# Whole-cell proteome of budding yeast expressing wild-type 1M3U-YFP from a low-copy plasmid [1-508 of 3558]

Budding yeast cells expressed a YFP fusion of a homomeric protein known by its structure code 1M3U from a low-copy plasmid. The wild-type fusion is the reference for mutants engineered either to polymerize into filaments while folded or to misfold and aggregate. Whole cells were lysed in SDS and analysed by label-free shotgun proteomics.

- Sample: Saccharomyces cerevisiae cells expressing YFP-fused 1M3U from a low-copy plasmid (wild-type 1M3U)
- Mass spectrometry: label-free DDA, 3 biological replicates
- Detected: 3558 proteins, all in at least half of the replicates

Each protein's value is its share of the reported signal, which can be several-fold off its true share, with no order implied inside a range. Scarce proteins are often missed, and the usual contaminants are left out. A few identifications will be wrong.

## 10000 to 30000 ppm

| gene | name |
| --- | --- |
| CDC19 | Pyruvate kinase 1 |
| EFT1 | Elongation factor 2 |
| ENO2 | Enolase 2 |
| PDC1 | Pyruvate decarboxylase isozyme 1 |
| PGK1 | Phosphoglycerate kinase |

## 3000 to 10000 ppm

| symbol | protein |
| --- | --- |
| ACC1 | Acetyl-CoA carboxylase |
| ACT1 | Actin |
| ADH1 | Alcohol dehydrogenase 1 |
| ALA1 | Alanine--tRNA ligase, mitochondrial |
| ALD6 | Magnesium-activated aldehyde dehydrogenase, cytosolic |
| ASC1 | Small ribosomal subunit protein RACK1 |
| FAS1 | Fatty acid synthase subunit beta |
| FAS2 | Fatty acid synthase subunit alpha |
| GPM1 | Phosphoglycerate mutase 1 |
| HHF1 | Histone H4 |
| HSP60 | Heat shock protein 60, mitochondrial |
| KAP123 | Importin subunit beta-4 |
| LEU1 | 3-isopropylmalate dehydratase |
| MET6 | 5-methyltetrahydropteroyltriglutamate--homocysteine methyltransferase |
| PAB1 | Polyadenylate-binding protein, cytoplasmic and nuclear |
| PDI1 | Protein disulfide-isomerase |
| PFK2 | ATP-dependent 6-phosphofructokinase subunit beta |
| RPL10 | Large ribosomal subunit protein uL16 |
| RPL12A | Large ribosomal subunit protein uL11A |
| RPL20A | Large ribosomal subunit protein eL20A |
| RPL2A | Large ribosomal subunit protein uL2A |
| RPL35A | Large ribosomal subunit protein uL29A |
| RPP0 | Large ribosomal subunit protein uL10 |
| RPP1A | Large ribosomal subunit protein P1A |
| RPS12 | Small ribosomal subunit protein eS12 |
| RPS13 | Small ribosomal subunit protein uS15 |
| RPS16A | Small ribosomal subunit protein uS9A |
| RPS17A | Small ribosomal subunit protein eS17A |
| RPS19A | Small ribosomal subunit protein eS19A |
| RPS25B | Small ribosomal subunit protein eS25B |
| RPS27A | Small ribosomal subunit protein eS27A |
| RPS3 | Small ribosomal subunit protein uS3 |
| RPS4A | Small ribosomal subunit protein eS4A |
| RPS5 | Small ribosomal subunit protein uS7 |
| RPS7A | Small ribosomal subunit protein eS7A |
| SAH1 | Adenosylhomocysteinase |
| SOD1 | Superoxide dismutase [Cu-Zn] |
| SSE1 | Heat shock protein homolog SSE1 |
| SSZ1 | Ribosome-associated complex subunit SSZ1 |
| TDH3 | Glyceraldehyde-3-phosphate dehydrogenase 3 |
| TEF1 | Elongation factor 1-alpha |
| TPI1 | Triosephosphate isomerase |
| TSA1 | Peroxiredoxin TSA1 |
| URA2 | Multifunctional protein URA2 |
| VMA1 | V-type proton ATPase catalytic subunit A |
| VMA2 | V-type proton ATPase subunit B |
| YEF3 | Elongation factor 3A |

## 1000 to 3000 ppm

| gene name | description |
| --- | --- |
| ACS2 | Acetyl-coenzyme A synthetase 2 |
| ADE3 | C-1-tetrahydrofolate synthase, cytoplasmic |
| ADE57 | Bifunctional purine biosynthetic protein ADE5,7 |
| ADE6 | Phosphoribosylformylglycinamidine synthase |
| ADK1 | Adenylate kinase |
| ADO1 | Adenosine kinase |
| AHP1 | Peroxiredoxin AHP1 |
| APE2 | Aminopeptidase 2, mitochondrial |
| ARG4 | Argininosuccinate lyase |
| ARO1 | Pentafunctional AROM polypeptide |
| ARO8 | Aromatic/aminoadipate aminotransferase 1 |
| ATP1 | ATP synthase subunit alpha, mitochondrial |
| ATP2 | ATP synthase subunit beta, mitochondrial |
| BFR1 | Nuclear segregation protein BFR1 |
| BGL2 | Glucan 1,3-beta-glucosidase |
| CAR2 | Ornithine aminotransferase |
| CCT7 | T-complex protein 1 subunit eta |
| CDC48 | Cell division control protein 48 |
| CDC60 | Leucine--tRNA ligase, cytoplasmic |
| CHC1 | Clathrin heavy chain |
| CLU1 | Clustered mitochondria protein 1 |
| COR1 | Cytochrome b-c1 complex subunit 1, mitochondrial |
| CPA2 | Carbamoyl phosphate synthase arginine-specific large chain |
| CPR1 | Peptidyl-prolyl cis-trans isomerase |
| CYS3 | Cystathionine gamma-lyase |
| CYS4 | Cystathionine beta-synthase |
| DED1 | ATP-dependent RNA helicase DED1 |
| EFB1 | Elongation factor 1-beta |
| EGD2 | Nascent polypeptide-associated complex subunit alpha |
| ENO1 | Enolase 1 |
| ERG10 | Acetyl-CoA acetyltransferase |
| ERG13 | Hydroxymethylglutaryl-CoA synthase |
| ERG20 | Farnesyl pyrophosphate synthase |
| FPR1 | FK506-binding protein 1 |
| FRS1 | Phenylalanine--tRNA ligase beta subunit |
| GCN1 | eIF-2-alpha kinase activator GCN1 |
| GDH1 | NADP-specific glutamate dehydrogenase 1 |
| GLN4 | Glutamine--tRNA ligase |
| GLT1 | Glutamate synthase [NADH] |
| GLY1 | Low specificity L-threonine aldolase |
| GND1 | 6-phosphogluconate dehydrogenase, decarboxylating 1 |
| GPP1 | Glycerol-1-phosphate phosphohydrolase 1 |
| GRS1 | Glycine--tRNA ligase 1, mitochondrial |
| GUA1 | GMP synthase [glutamine-hydrolyzing] |
| GUS1 | Glutamate--tRNA ligase, cytoplasmic |
| HOM6 | Homoserine dehydrogenase |
| HSC82 | ATP-dependent molecular chaperone HSC82 |
| HSP10 | 10 kDa heat shock protein, mitochondrial |
| HSP104 | Heat shock protein 104 |
| HSP26 | Heat shock protein 26 |
| HXK2 | Hexokinase-2 |
| ILS1 | Isoleucine--tRNA ligase, cytoplasmic |
| ILV2 | Acetolactate synthase catalytic subunit, mitochondrial |
| ILV5 | Ketol-acid reductoisomerase, mitochondrial |
| KAR2 | Endoplasmic reticulum chaperone BiP |
| KRS1 | Lysine--tRNA ligase, cytoplasmic |
| LSP1 | Sphingolipid long chain base-responsive protein LSP1 |
| MES1 | Methionine--tRNA ligase, cytoplasmic |
| MET17 | Homocysteine/cysteine synthase |
| MIR1 | Mitochondrial phosphate carrier protein |
| NEW1 | [NU+] prion formation protein 1 |
| NIP1 | Eukaryotic translation initiation factor 3 subunit C |
| NOP56 | Nucleolar protein 56 |
| NSR1 | Nuclear localization sequence-binding protein |
| OLA1 | Obg-like ATPase 1 |
| OYE2 | NADPH dehydrogenase 2 |
| PFK1 | ATP-dependent 6-phosphofructokinase subunit alpha |
| PGI1 | Glucose-6-phosphate isomerase |
| PHO88 | SRP-independent targeting protein 3 |
| PIL1 | Sphingolipid long chain base-responsive protein PIL1 |
| PMA1 | Plasma membrane ATPase 1 |
| POR1 | Non-selective voltage-gated ion channel 1 |
| PRO2 | Gamma-glutamyl phosphate reductase |
| PSA1 | Mannose-1-phosphate guanyltransferase |
| QCR2 | Cytochrome b-c1 complex subunit 2, mitochondrial |
| RPG1 | Eukaryotic translation initiation factor 3 subunit A |
| RPL11A | Large ribosomal subunit protein uL5A |
| RPL17A | Large ribosomal subunit protein uL22A |
| RPL18A | Large ribosomal subunit protein eL18A |
| RPL1A | Large ribosomal subunit protein uL1A |
| RPL23A | Large ribosomal subunit protein uL14A |
| RPL27A | Large ribosomal subunit protein eL27A |
| RPL28 | Large ribosomal subunit protein uL15 |
| RPL3 | Large ribosomal subunit protein uL3 |
| RPL32 | Large ribosomal subunit protein eL32 |
| RPL38 | Large ribosomal subunit protein eL38 |
| RPL5 | Large ribosomal subunit protein uL18 |
| RPL6A | Large ribosomal subunit protein eL6A |
| RPL8B | Large ribosomal subunit protein eL8B |
| RPN1 | 26S proteasome regulatory subunit RPN1 |
| RPS14B | Small ribosomal subunit protein uS11B |
| RPS18A | Small ribosomal subunit protein uS13A |
| RPS1B | Small ribosomal subunit protein eS1B |
| RPS2 | Small ribosomal subunit protein uS5 |
| RPS20 | Small ribosomal subunit protein uS10 |
| RPS23A | Small ribosomal subunit protein uS12A |
| RPS24A | Small ribosomal subunit protein eS24A |
| RPS29A | Small ribosomal subunit protein uS14A |
| RPS6A | Small ribosomal subunit protein eS6A |
| RPS7B | Small ribosomal subunit protein eS7B |
| RPS8A | Small ribosomal subunit protein eS8A |
| RRP5 | rRNA biogenesis protein RRP5 |
| SAR1 | Small COPII coat GTPase SAR1 |
| SCP160 | Protein SCP160 |
| SEC53 | Phosphomannomutase |
| SES1 | Serine--tRNA ligase, cytoplasmic |
| SHM2 | Serine hydroxymethyltransferase, cytosolic |
| SIS1 | Protein SIS1 |
| SSA1 | Heat shock protein SSA1 |
| SSA2 | Heat shock protein SSA2 |
| STI1 | Heat shock protein STI1 |
| SUB2 | ATP-dependent RNA helicase SUB2 |
| SUP45 | Eukaryotic peptide chain release factor subunit 1 |
| TAL1 | Transaldolase |
| TCP1 | T-complex protein 1 subunit alpha |
| TDH1 | Glyceraldehyde-3-phosphate dehydrogenase 1 |
| TEF4 | Elongation factor 1-gamma 2 |
| THR4 | Threonine synthase |
| TIF1 | ATP-dependent RNA helicase eIF4A |
| TKL1 | Transketolase 1 |
| TMA19 | Translationally-controlled tumor protein homolog |
| TRP5 | Tryptophan synthase |
| TRX1 | Thioredoxin-1 |
| TRX2 | Thioredoxin-2 |
| TYS1 | Tyrosine--tRNA ligase, cytoplasmic |
| UBA1 | Ubiquitin-activating enzyme E1 1 |
| UGP1 | UTP--glucose-1-phosphate uridylyltransferase |
| VAS1 | Valine--tRNA ligase, mitochondrial |
| VMA5 | V-type proton ATPase subunit C |
| VPS1 | Vacuolar protein sorting-associated protein 1 |
| VTC4 | Vacuolar transporter chaperone complex subunit 4 |
| WTM1 | Transcriptional modulator WTM1 |
| YDR341C | Arginine--tRNA ligase, cytoplasmic |
| YHR020W | Putative proline--tRNA ligase YHR020W |
| YMR226C | NADP-dependent 3-hydroxy acid dehydrogenase |
| ZEO1 | Protein ZEO1 |

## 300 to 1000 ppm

| gene name | protein |
| --- | --- |
| 52_1m3u-wt |  |
| AAH1 | Adenine deaminase |
| AAP1 | Alanine/arginine aminopeptidase |
| AAT2 | Aspartate aminotransferase, cytoplasmic |
| ABF2 | ARS-binding factor 2, mitochondrial |
| ABP1 | Actin-binding protein |
| ACO1 | Aconitate hydratase, mitochondrial |
| ADE1 | Phosphoribosylaminoimidazole-succinocarboxamide synthase |
| ADE12 | Adenylosuccinate synthetase |
| ADE13 | Adenylosuccinate lyase |
| ADE16 | Bifunctional purine biosynthesis protein ADE16 |
| ADE17 | Bifunctional purine biosynthesis protein ADE17 |
| ADE2 | Phosphoribosylaminoimidazole carboxylase |
| ADH3 | Alcohol dehydrogenase 3, mitochondrial |
| ADH4 | Alcohol dehydrogenase 4 |
| AIM9 | Altered inheritance of mitochondria protein 9, mitochondrial |
| ALD4 | Potassium-activated aldehyde dehydrogenase, mitochondrial |
| ALD5 | Aldehyde dehydrogenase 5, mitochondrial |
| ALO1 | D-arabinono-1,4-lactone oxidase |
| APA1 | Protein APA1 |
| APE3 | Aminopeptidase Y |
| APT1 | Adenine phosphoribosyltransferase 1 |
| ARA1 | D-arabinose dehydrogenase [NAD(P)+] heavy chain |
| ARB1 | ABC transporter ATP-binding protein ARB1 |
| ARC1 | tRNA-aminoacylation cofactor ARC1 |
| ARG1 | Argininosuccinate synthase |
| ARG7 | Arginine biosynthesis bifunctional protein ArgJ, mitochondrial |
| ARO4 | Phospho-2-dehydro-3-deoxyheptonate aldolase, tyrosine-inhibited |
| ARP3 | Actin-related protein 3 |
| ARX1 | Probable metalloprotease ARX1 |
| ASN1 | Asparagine synthetase [glutamine-hydrolyzing] 1 |
| ASN2 | Asparagine synthetase [glutamine-hydrolyzing] 2 |
| ATP3 | ATP synthase subunit gamma, mitochondrial |
| ATP4 | ATP synthase subunit 4, mitochondrial |
| ATP5 | ATP synthase subunit 5, mitochondrial |
| BAT1 | Branched-chain-amino-acid aminotransferase, mitochondrial |
| BBC1 | Myosin tail region-interacting protein MTI1 |
| BMH1 | Protein BMH1 |
| CAM1 | Elongation factor 1-gamma 1 |
| CBR1 | NADH-cytochrome b5 reductase 1 |
| CCT2 | T-complex protein 1 subunit beta |
| CCT3 | T-complex protein 1 subunit gamma |
| CCT4 | T-complex protein 1 subunit delta |
| CCT5 | T-complex protein 1 subunit epsilon |
| CCT6 | T-complex protein 1 subunit zeta |
| CCT8 | T-complex protein 1 subunit theta |
| CDC3 | Cell division control protein 3 |
| CDC33 | Eukaryotic translation initiation factor 4E |
| CDC37 | Hsp90 co-chaperone Cdc37 |
| CDC39 | General negative regulator of transcription subunit 1 |
| CHA1 | Catabolic L-serine/threonine dehydratase |
| COF1 | Cofilin |
| COP1 | Coatomer subunit alpha |
| CPR6 | Peptidyl-prolyl cis-trans isomerase CPR6 |
| CRM1 | Exportin-1 |
| CRN1 | Coronin-like protein |
| CSE1 | Importin alpha re-exporter |
| CUB1 | Cu(2+) suppressing and bleomycin sensitive protein 1 |
| DAK1 | Dihydroxyacetone kinase 1 |
| DBP2 | ATP-dependent RNA helicase DBP2 |
| DBP5 | ATP-dependent RNA helicase DBP5 |
| DED81 | Asparagine--tRNA ligase, cytoplasmic |
| DHH1 | ATP-dependent RNA helicase DHH1 |
| DPH5 | Diphthine methyl ester synthase |
| DPM1 | Dolichol-phosphate mannosyltransferase |
| DPS1 | Aspartate--tRNA ligase, cytoplasmic |
| DUG1 | Cys-Gly metallodipeptidase DUG1 |
| DUR1,2 | Urea amidolyase |
| DYS1 | Deoxyhypusine synthase |
| ECM29 | Proteasome component ECM29 |
| EDE1 | EH domain-containing and endocytosis protein 1 |
| EIS1 | Eisosome protein 1 |
| EMI2 | Putative glucokinase-2 |
| ERG6 | Sterol 24-C-methyltransferase ERG6 |
| ERG9 | Squalene synthase ERG9 |
| ETR1 | Enoyl-[acyl-carrier-protein] reductase, mitochondrial |
| EXG1 | Glucan 1,3-beta-glucosidase I/II |
| FAA1 | Long-chain-fatty-acid--CoA ligase 1 |
| FBA1 | Fructose-bisphosphate aldolase |
| FES1 | Hsp70 nucleotide exchange factor FES1 |
| FRD1 | Fumarate reductase 1 |
| FRS2 | Phenylalanine--tRNA ligase alpha subunit |
| FUM1 | Fumarate hydratase, mitochondrial |
| FUN12 | Eukaryotic translation initiation factor 5B |
| FUR1 | Uracil phosphoribosyltransferase |
| GCD11 | Eukaryotic translation initiation factor 2 subunit gamma |
| GCN20 | Protein GCN20 |
| GCV2 | Glycine dehydrogenase (decarboxylating), mitochondrial |
| GCV3 | Glycine cleavage system H protein, mitochondrial |
| GET3 | ATPase GET3 |
| GFA1 | Glutamine--fructose-6-phosphate aminotransferase [isomerizing] |
| GLK1 | Glucokinase-1 |
| GLN1 | Glutamine synthetase |
| GPH1 | Glycogen phosphorylase |
| GRE3 | NADPH-dependent aldose reductase GRE3 |
| GRX1 | Glutaredoxin-1 |
| GUK1 | Guanylate kinase |
| GVP36 | Protein GVP36 |
| HCR1 | Eukaryotic translation initiation factor 3 subunit J |
| HHT1 | Histone H3 |
| HIS1 | ATP phosphoribosyltransferase |
| HIS4 | Histidine biosynthesis trifunctional protein |
| HIS7 | Imidazole glycerol phosphate synthase hisHF |
| HMF1 | Protein HMF1 |
| HNT1 | Adenosine 5'-monophosphoramidase HNT1 |
| HOM2 | Aspartate-semialdehyde dehydrogenase |
| HRI1 | Protein HRI1 |
| HSP12 | 12 kDa heat shock protein |
| HSP78 | Heat shock protein 78, mitochondrial |
| HSP82 | ATP-dependent molecular chaperone HSP82 |
| HTS1 | Histidine--tRNA ligase, mitochondrial |
| HXK1 | Hexokinase-1 |
| IDH1 | Isocitrate dehydrogenase [NAD] subunit 1, mitochondrial |
| IDP1 | Isocitrate dehydrogenase [NADP], mitochondrial |
| IKI3 | Elongator complex protein 1 |
| ILV1 | Threonine dehydratase, mitochondrial |
| ILV3 | Dihydroxy-acid dehydratase, mitochondrial |
| IMD3 | Inosine-5'-monophosphate dehydrogenase 3 |
| IPP1 | Inorganic pyrophosphatase |
| KAP95 | Importin subunit beta-1 |
| KES1 | Oxysterol-binding protein homolog 4 |
| KGD1 | 2-oxoglutarate dehydrogenase, mitochondrial |
| KRE33 | RNA cytidine acetyltransferase |
| LAP3 | Cysteine proteinase 1, mitochondrial |
| LAT1 | Dihydrolipoyllysine-residue acetyltransferase component of pyruvate dehydrogenase complex, mitochondrial |
| LEU4 | 2-isopropylmalate synthase |
| LIA1 | Deoxyhypusine hydroxylase |
| LPD1 | Dihydrolipoyl dehydrogenase, mitochondrial |
| LSC1 | Succinate--CoA ligase [ADP-forming] subunit alpha, mitochondrial |
| LSC2 | Succinate--CoA ligase [ADP-forming] subunit beta, mitochondrial |
| LYS12 | Homoisocitrate dehydrogenase, mitochondrial |
| LYS9 | Saccharopine dehydrogenase [NADP(+), L-glutamate-forming] |
| MBF1 | Multiprotein-bridging factor 1 |
| MDH1 | Malate dehydrogenase, mitochondrial |
| MDH3 | Malate dehydrogenase, peroxisomal |
| MDN1 | Midasin |
| MGE1 | GrpE protein homolog, mitochondrial |
| MIS1 | C-1-tetrahydrofolate synthase, mitochondrial |
| MLC1 | Myosin light chain 1 |
| MLP1 | Protein MLP1 |
| MMF1 | Protein MMF1, mitochondrial |
| MNP1 | Large ribosomal subunit protein bL12m |
| MRP8 | Uncharacterized protein MRP8 |
| MVD1 | Diphosphomevalonate decarboxylase |
| MYO2 | Myosin-2 |
| NAP1 | Nucleosome assembly protein |
| NAT1 | N-terminal acetyltransferase A complex subunit NAT1 |
| NCL1 | Multisite-specific tRNA:(cytosine-C(5))-methyltransferase |
| NCP1 | NADPH--cytochrome P450 reductase |
| NOP1 | rRNA 2'-O-methyltransferase fibrillarin |
| NOP58 | Nucleolar protein 58 |
| NOP7 | Pescadillo homolog |
| NPL3 | Serine/arginine (SR)-type shuttling mRNA binding protein NPL3 |
| NPT1 | Nicotinate phosphoribosyltransferase |
| NUM1 | Nuclear migration protein NUM1 |
| OST1 | Dolichyl-diphosphooligosaccharide--protein glycosyltransferase subunit 1 |
| OXP1 | 5-oxoprolinase |
| PAA1 | Polyamine N-acetyltransferase 1 |
| PAN1 | Actin cytoskeleton-regulatory complex protein PAN1 |
| PAN5 | 2-dehydropantoate 2-reductase |
| PDA1 | Pyruvate dehydrogenase E1 component subunit alpha, mitochondrial |
| PDB1 | Pyruvate dehydrogenase E1 component subunit beta, mitochondrial |
| PEP4 | Saccharopepsin |
| PET9 | ADP,ATP carrier protein 2 |
| PGM2 | Phosphoglucomutase 2 |
| PHB1 | Prohibitin-1 |
| PHB2 | Prohibitin-2 |
| PIM1 | Lon protease homolog, mitochondrial |
| PMI40 | Mannose-6-phosphate isomerase |
| POL30 | Proliferating cell nuclear antigen |
| PRD1 | Saccharolysin |
| PRE5 | Proteasome subunit alpha type-6 |
| PRE9 | Proteasome subunit alpha type-3 |
| PRP43 | Pre-mRNA-splicing factor ATP-dependent RNA helicase PRP43 |
| PRS3 | Ribose-phosphate pyrophosphokinase 3 |
| PRT1 | Eukaryotic translation initiation factor 3 subunit B |
| PRX1 | Peroxiredoxin PRX1, mitochondrial |
| PSE1 | Importin subunit beta-3 |
| PUP2 | Proteasome subunit alpha type-5 |
| PWP1 | Periodic tryptophan protein 1 |
| RAD23 | UV excision repair protein RAD23 |
| RLI1 | Translation initiation factor RLI1 |
| RNA1 | Ran GTPase-activating protein 1 |
| RNR1 | Ribonucleoside-diphosphate reductase large chain 1 |
| RNR2 | Ribonucleoside-diphosphate reductase small chain 1 |
| RNR4 | Ribonucleoside-diphosphate reductase small chain 2 |
| RPA135 | DNA-directed RNA polymerase I subunit RPA135 |
| RPA190 | DNA-directed RNA polymerase I subunit RPA190 |
| RPB2 | DNA-directed RNA polymerase II subunit RPB2 |
| RPC40 | DNA-directed RNA polymerases I and III subunit RPAC1 |
| RPL16A | Large ribosomal subunit protein uL13A |
| RPL16B | Large ribosomal subunit protein uL13B |
| RPL17B | Large ribosomal subunit protein uL22B |
| RPL19A | Large ribosomal subunit protein eL19A |
| RPL22A | Large ribosomal subunit protein eL22A |
| RPL25 | Large ribosomal subunit protein uL23 |
| RPL26A | Large ribosomal subunit protein uL24A |
| RPL26B | Large ribosomal subunit protein uL24B |
| RPL30 | Large ribosomal subunit protein eL30 |
| RPL36B | Large ribosomal subunit protein eL36B |
| RPL43A | Large ribosomal subunit protein eL43A |
| RPL6B | Large ribosomal subunit protein eL6B |
| RPN11 | Ubiquitin carboxyl-terminal hydrolase RPN11 |
| RPN12 | 26S proteasome regulatory subunit RPN12 |
| RPN2 | 26S proteasome regulatory subunit RPN2 |
| RPN5 | 26S proteasome regulatory subunit RPN5 |
| RPN7 | 26S proteasome regulatory subunit RPN7 |
| RPN9 | 26S proteasome regulatory subunit RPN9 |
| RPO21 | DNA-directed RNA polymerase II subunit RPB1 |
| RPO26 | DNA-directed RNA polymerases I, II, and III subunit RPABC2 |
| RPP2A | Large ribosomal subunit protein P2A |
| RPP2B | Large ribosomal subunit protein P2B |
| RPS11A | Small ribosomal subunit protein uS17A |
| RPS15 | Small ribosomal subunit protein uS19 |
| RPS1A | Small ribosomal subunit protein eS1A |
| RPS22A | Small ribosomal subunit protein uS8A |
| RPS29B | Small ribosomal subunit protein uS14B |
| RPT1 | 26S proteasome regulatory subunit 7 homolog |
| RPT2 | 26S proteasome regulatory subunit 4 homolog |
| RPT3 | 26S proteasome regulatory subunit 6B homolog |
| RPT5 | 26S proteasome regulatory subunit 6A |
| RPT6 | 26S proteasome regulatory subunit 8 homolog |
| RRP12 | Ribosomal RNA-processing protein 12 |
| RSP5 | E3 ubiquitin-protein ligase RSP5 |
| RVB1 | RuvB-like protein 1 |
| RVB2 | RuvB-like protein 2 |
| RVS161 | Reduced viability upon starvation protein 161 |
| SAC1 | Phosphatidylinositol-3-phosphatase SAC1 |
| SAC6 | Fimbrin |
| SAM1 | S-adenosylmethionine synthase 1 |
| SAM2 | S-adenosylmethionine synthase 2 |
| SBP1 | Single-stranded nucleic acid-binding protein |
| SCL1 | Proteasome subunit alpha type-1 |
| SCS2 | Vesicle-associated membrane protein-associated protein SCS2 |
| SEC13 | Protein transport protein SEC13 |
| SEC14 | SEC14 cytosolic factor |
| SEC16 | COPII coat assembly protein SEC16 |
| SEC18 | Vesicular-fusion protein SEC18 |
| SEC21 | Coatomer subunit gamma |
| SEC23 | Protein transport protein SEC23 |
| SEC24 | Protein transport protein SEC24 |
| SEC26 | Coatomer subunit beta |
| SEC27 | Coatomer subunit beta' |
| SEC31 | Protein transport protein SEC31 |
| SEC7 | ADP-ribosylation factor guanine nucleotide-exchange factor SEC7 |
| SER1 | Phosphoserine aminotransferase |
| SFB3 | SED5-binding protein 3 |
| SFM1 | Protein arginine N-methyltransferase SFM1 |
| SGT2 | Small glutamine-rich tetratricopeptide repeat-containing protein 2 |
| SHM1 | Serine hydroxymethyltransferase, mitochondrial |
| SLA2 | Protein SLA2 |
| SMT3 | Ubiquitin-like protein SMT3 |
| SNU13 | 13 kDa ribonucleoprotein-associated protein |
| SOL3 | 6-phosphogluconolactonase 3 |
| SPA2 | Protein SPA2 |
| SPE3 | Spermidine synthase SPE3 |
| SPF1 | Endoplasmic reticulum transmembrane helix translocase |
| SPT16 | FACT complex subunit SPT16 |
| SPT5 | Transcription elongation factor SPT5 |
| SPT6 | Transcription elongation factor SPT6 |
| SRP1 | Importin subunit alpha |
| SRV2 | Adenylyl cyclase-associated protein |
| SSC1 | Import motor subunit, mitochondrial |
| SSD1 | Protein SSD1 |
| SSS1 | Protein transport protein SSS1 |
| STM1 | Suppressor protein STM1 |
| STO1 | Nuclear cap-binding protein complex subunit 1 |
| SUI2 | Eukaryotic translation initiation factor 2 subunit alpha |
| SUI3 | Eukaryotic translation initiation factor 2 subunit beta |
| SUP35 | Eukaryotic peptide chain release factor GTP-binding subunit |
| SXM1 | Importin beta SMX1 |
| TCB3 | Tricalbin-3 |
| THR1 | Homoserine kinase |
| THS1 | Threonine--tRNA ligase, cytoplasmic |
| TIF3 | Eukaryotic translation initiation factor 4B |
| TIF34 | Eukaryotic translation initiation factor 3 subunit I |
| TIF5 | Eukaryotic translation initiation factor 5 |
| TMA108 | Protein TMA108 |
| TOM40 | Mitochondrial import receptor subunit TOM40 |
| TOM70 | Mitochondrial import receptor subunit TOM70 |
| TPM1 | Tropomyosin-1 |
| TPS1 | Alpha,alpha-trehalose-phosphate synthase [UDP-forming] 56 kDa subunit |
| TRP2 | Anthranilate synthase component 1 |
| TRP3 | Multifunctional tryptophan biosynthesis protein |
| TRR1 | Thioredoxin reductase 1 |
| TSL1 | Trehalose synthase complex regulatory subunit TSL1 |
| TUB2 | Tubulin beta chain |
| URA1 | Dihydroorotate dehydrogenase (fumarate) |
| URA7 | CTP synthase 1 |
| URB1 | Nucleolar pre-ribosomal-associated protein 1 |
| USO1 | Intracellular protein transport protein USO1 |
| UTP10 | U3 small nucleolar RNA-associated protein 10 |
| UTP22 | U3 small nucleolar RNA-associated protein 22 |
| VMA13 | V-type proton ATPase subunit H |
| VMA4 | V-type proton ATPase subunit E |
| VMA6 | V-type proton ATPase subunit d |
| VPH1 | V-type proton ATPase subunit a, vacuolar isoform |
| VPS13 | Intermembrane lipid transfer protein VPS13 |
| VTC2 | Vacuolar transporter chaperone complex subunit 2 |
| VTC3 | Vacuolar transporter chaperone 3 complex subunit 3 |
| WRS1 | Tryptophan--tRNA ligase, cytoplasmic |
| XRN1 | 5'-3' exoribonuclease 1 |
| YDJ1 | Mitochondrial protein import protein MAS5 |
| YDL124W | NADPH-dependent alpha-keto amide reductase |
| YGR130C | Uncharacterized protein YGR130C |
| YHB1 | Flavohemoprotein |
| YIP3 | Prenylated Rab acceptor 1 |
| YKT6 | Synaptobrevin homolog YKT6 |
| YLR179C | Uncharacterized protein YLR179C |
| YMR027W | Damage-control phosphatase YMR027W |
| YMR099C | Glucose-6-phosphate 1-epimerase |
| YNK1 | Nucleoside diphosphate kinase |
| YNL247W | Cysteine--tRNA ligase |
| YOL098C | Uncharacterized protein YOL098C |
| YPL225W | Protein PBDC1 homolog |
| YPR1 | Aldehyde reductase YPR1 |
| YRB1 | Ran-specific GTPase-activating protein 1 |
| ZPR1 | Zinc finger chaperone ZPR1 |
| ZUO1 | Zuotin |
| ZWF1 | Glucose-6-phosphate 1-dehydrogenase |

Glycolytic enzymes, ribosomal proteins and translation elongation factors dominate the top of the list. Lipid and amino-acid biosynthetic enzymes such as acetyl-CoA carboxylase, fatty acid synthase and LEU1 also rank high.